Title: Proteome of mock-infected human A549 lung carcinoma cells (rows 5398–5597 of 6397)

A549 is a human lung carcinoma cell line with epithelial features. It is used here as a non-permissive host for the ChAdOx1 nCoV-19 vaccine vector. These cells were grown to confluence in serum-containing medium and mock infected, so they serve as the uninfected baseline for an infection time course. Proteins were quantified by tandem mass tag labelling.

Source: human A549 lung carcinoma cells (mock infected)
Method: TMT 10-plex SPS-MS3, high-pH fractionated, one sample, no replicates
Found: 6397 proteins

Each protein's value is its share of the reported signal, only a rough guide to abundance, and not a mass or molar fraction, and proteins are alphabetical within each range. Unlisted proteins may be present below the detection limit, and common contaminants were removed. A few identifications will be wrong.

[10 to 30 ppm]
ABHD5 (1-acylglycerol-3-phosphate O-acyltransferase ABHD5); ABL2 (Tyrosine-protein kinase ABL2); ACP6 (Lysophosphatidic acid phosphatase type 6); ACSL5 (Long-chain-fatty-acid--CoA ligase 5); ACTR5 (Actin-related protein 5); ADIPOR1 (Adiponectin receptor protein 1); ALG6 (Dolichyl pyrophosphate Man9GlcNAc2 alpha-1,3-glucosyltransferase); APLP1 (Amyloid beta precursor like protein 1); ARG1 (Arginase-1); ARHGAP10 (Rho GTPase-activating protein 10); ARL4C (ADP-ribosylation factor-like protein 4C); ASGR1 (Asialoglycoprotein receptor 1); AUH (Methylglutaconyl-CoA hydratase, mitochondrial); B4GALNT1 (Beta-1,4 N-acetylgalactosaminyltransferase 1); BAP1 (Ubiquitin carboxyl-terminal hydrolase BAP1); BCKDK (Branched-chain alpha-ketoacid dehydrogenase kinase); BCL3 (B-cell lymphoma 3 protein); BICD1 (Protein bicaudal D homolog 1); BLOC1S5 (Biogenesis of lysosome-related organelles complex 1 subunit 5); BMPR1B (Bone morphogenetic protein receptor type-1B); BRMS1L (Breast cancer metastasis-suppressor 1-like protein); C1orf52 (UPF0690 protein C1orf52); CACFD1 (Calcium channel flower homolog); CAMKMT (Calmodulin-lysine N-methyltransferase).
CBLL1 (E3 ubiquitin-protein ligase Hakai); CCDC127 (Coiled-coil domain-containing protein 127); CCDC167 (Coiled-coil domain-containing protein 167); CCDC18 (Coiled-coil domain-containing protein 18); CCDC61 (Centrosomal protein CCDC61); CDC25C (M-phase inducer phosphatase 3); CDC37L1 (Hsp90 co-chaperone Cdc37-like 1); CENPX (Centromere protein X); CERS6 (Ceramide synthase 6); CIR1 (Corepressor interacting with RBPJ 1); CNPY4 (Protein canopy homolog 4); COMMD3 (COMM domain-containing protein 3); CORO6 (Coronin-6); CPNE2 (Copine-2); CRYM (Ketimine reductase mu-crystallin); CTBS (Di-N-acetylchitobiase); CTNND2 (Catenin delta-2); DCAF11 (DDB1- and CUL4-associated factor 11); DENND5A (DENN domain-containing protein 5A); DERL1 (Derlin-1); DHRS11 (Dehydrogenase/reductase SDR family member 11); DSCC1 (Sister chromatid cohesion protein DCC1); DTNBP1 (Dysbindin); ECSIT (Evolutionarily conserved signaling intermediate in Toll pathway, mitochondrial).
EFHD1 (EF-hand domain-containing protein D1); EHD3 (EH domain-containing protein 3); EID2 (EP300-interacting inhibitor of differentiation 2); EMP2 (Epithelial membrane protein 2); ENGASE (Cytosolic endo-beta-N-acetylglucosaminidase); EPN3 (Epsin-3); ERG28 (Ergosterol biosynthetic protein 28 homolog); FAIM (Fas apoptotic inhibitory molecule 1); FAM111B (Serine protease FAM111B); FASTKD3 (FAST kinase domain-containing protein 3, mitochondrial); FEM1B (Protein fem-1 homolog B); GDA (Guanine deaminase); GEMIN7 (Gem-associated protein 7); GNPTAB (N-acetylglucosamine-1-phosphotransferase subunits alpha/beta); GORAB (RAB6-interacting golgin); GPRIN2 (G protein-regulated inducer of neurite outgrowth 2); GTF2H4 (General transcription factor IIH subunit 4); HACD1 (Very-long-chain (3R)-3-hydroxyacyl-CoA dehydratase 1); HERPUD1 (Homocysteine-responsive endoplasmic reticulum-resident ubiquitin-like domain member 1 protein); HNF1B (Hepatocyte nuclear factor 1-beta); HOOK2 (Protein Hook homolog 2); IDNK (Probable gluconokinase); IFT22 (Intraflagellar transport protein 22 homolog); INSR (Insulin receptor).
IPO13 (Importin-13); ISCA2 (Iron-sulfur cluster assembly 2 homolog, mitochondrial); ITPR1 (Inositol 1,4,5-trisphosphate-gated calcium channel ITPR1); ITPR2 (Inositol 1,4,5-trisphosphate-gated calcium channel ITPR2); KDELR1 (ER lumen protein-retaining receptor 1); KDSR (3-ketodihydrosphingosine reductase); KEAP1 (Kelch-like ECH-associated protein 1); KIAA1143 (Uncharacterized protein KIAA1143); KLF13 (Krueppel-like factor 13); KLHL22 (Kelch-like protein 22); LAMTOR3 (Ragulator complex protein LAMTOR3); LIMD2 (LIM domain-containing protein 2); LXN (Latexin); LYRM2 (LYR motif-containing protein 2); MAZ (Myc-associated zinc finger protein); MCUB (Calcium uniporter regulatory subunit MCUb, mitochondrial); MED7 (Mediator of RNA polymerase II transcription subunit 7); METAP2 (Methionine aminopeptidase 2); MICA (MHC class I polypeptide-related sequence A); MLF2 (Myeloid leukemia factor 2); MRPL33 (Large ribosomal subunit protein bL33m); MYO18B (Unconventional myosin-XVIIIb); NAA30 (N-alpha-acetyltransferase 30); NAGA (Alpha-N-acetylgalactosaminidase).
NDUFAF8 (NADH dehydrogenase [ubiquinone] 1 alpha subcomplex assembly factor 8); NFATC3 (Nuclear factor of activated T-cells, cytoplasmic 3); NIPA1 (Magnesium transporter NIPA1); NKIRAS1 (NF-kappa-B inhibitor-interacting Ras-like protein 1); NKTR (NK-tumor recognition protein); ORAI1 (Calcium release-activated calcium channel protein 1); ORMDL2 (ORM1-like protein 2); P3H3 (Prolyl 3-hydroxylase 3); PAGR1 (PAXIP1-associated glutamate-rich protein 1); PEX16 (Peroxisomal membrane protein PEX16); PGAP3 (GPI-specific phospholipase A2-like PGAP3); PHF10 (PHD finger protein 10); PHF8 (Histone lysine demethylase PHF8); PIBF1 (Progesterone-induced-blocking factor 1); PIEZO2 (Piezo-type mechanosensitive ion channel component 2); PIGU (GPI-anchor transamidase component PIGU); PJA2 (E3 ubiquitin-protein ligase Praja-2); PLAUR (Urokinase plasminogen activator surface receptor); PLXNA1 (Plexin-A1); POT1 (Protection of telomeres protein 1); PRAF2 (PRA1 family protein 2); PRDM10 (PR domain zinc finger protein 10); PTDSS2 (Phosphatidylserine synthase 2); PXMP4 (Peroxisomal membrane protein 4).
RAB28 (Ras-related protein Rab-28); RAB2B (Ras-related protein Rab-2B); RAB3B (Ras-related protein Rab-3B); RAB6D (Ras-related protein Rab-6D); RANBP9 (Ran-binding protein 9); RAP1A (Ras-related protein Rap-1A); RBM20 (RNA-binding protein 20); RBM24 (RNA-binding protein 24); RBM4B (RNA-binding protein 4B); RECQL4 (ATP-dependent DNA helicase Q4); RETREG2 (Reticulophagy regulator 2); RHOQ (Rho-related GTP-binding protein RhoQ); RIT1 (GTP-binding protein Rit1); RNF10 (E3 ubiquitin-protein ligase RNF10); RNF141 (RING finger protein 141); ROGDI (Protein rogdi homolog); ROR1 (Inactive tyrosine-protein kinase transmembrane receptor ROR1); RPP14 (Ribonuclease P protein subunit p14); RREB1 (Ras-responsive element-binding protein 1); RTN1 (Reticulon-1); RUFY3 (Protein RUFY3); RXYLT1 (Ribitol-5-phosphate xylosyltransferase 1); SAP30L (Histone deacetylase complex subunit SAP30L); SARAF (Store-operated calcium entry-associated regulatory factor).
SCD5 (Stearoyl-CoA desaturase 5); SELENOO (Protein adenylyltransferase SelO, mitochondrial); SERPINE2 (Glia-derived nexin); SGF29 (SAGA-associated factor 29); SHFL (Shiftless antiviral inhibitor of ribosomal frameshifting protein); SINHCAF (SIN3-HDAC complex-associated factor); SLC23A1 (Solute carrier family 23 member 1); SLC35F2 (Solute carrier family 35 member F2); SLC39A11 (Zinc transporter ZIP11); SLC39A7 (Zinc transporter SLC39A7); SLFN13 (Schlafen family member 13); SMOX (Spermine oxidase); SOX9 (Transcription factor SOX-9); SPA17 (Sperm surface protein Sp17); SPG11 (Spatacsin); SS18 (Protein SSXT); STK35 (Serine/threonine-protein kinase 35); STMP1 (Short transmembrane mitochondrial protein 1); SVIP (Small VCP/p97-interacting protein); TAF10 (Transcription initiation factor TFIID subunit 10); TEDC2 (Tubulin epsilon and delta complex protein 2); TIGD2 (Tigger transposable element-derived protein 2); TJP3 (Tight junction protein ZO-3); TK1 (Thymidine kinase, cytosolic).
TKTL1 (Transketolase-like protein 1); TLE5 (TLE family member 5); TMEM120B (Transmembrane protein 120B); TMEM167A (Protein kish-A); TMEM38B (Trimeric intracellular cation channel type B); TPRG1L (Tumor protein p63-regulated gene 1-like protein); TRAF7 (E3 ubiquitin-protein ligase TRAF7); TRAPPC6A (Trafficking protein particle complex subunit 6A); TRIM11 (E3 ubiquitin-protein ligase TRIM11); TRIM68 (E3 ubiquitin-protein ligase TRIM68); TRPC4AP (Short transient receptor potential channel 4-associated protein); TTC14 (Tetratricopeptide repeat protein 14); TTPAL (Alpha-tocopherol transfer protein-like); TXNL4B (Thioredoxin-like protein 4B); UPF3A (Regulator of nonsense transcripts 3A); UPRT (Uracil phosphoribosyltransferase homolog); USB1 (U6 snRNA phosphodiesterase 1); VANGL1 (Vang-like protein 1); WEE1 (Wee1-like protein kinase); WWC3 (Protein WWC3); XYLT2 (Xylosyltransferase 2); ZBTB10 (Zinc finger and BTB domain-containing protein 10); ZBTB11 (Zinc finger and BTB domain-containing protein 11); ZBTB40 (Zinc finger and BTB domain-containing protein 40).
ZBTB8OS (Protein archease); ZFYVE21 (Zinc finger FYVE domain-containing protein 21); ZNF24 (Zinc finger protein 24); ZNF384 (Zinc finger protein 384); ZNF48 (Zinc finger protein 48); ZNF680 (Zinc finger protein 680); ZNF681 (Zinc finger protein 681); ZSCAN2 (Zinc finger and SCAN domain-containing protein 2).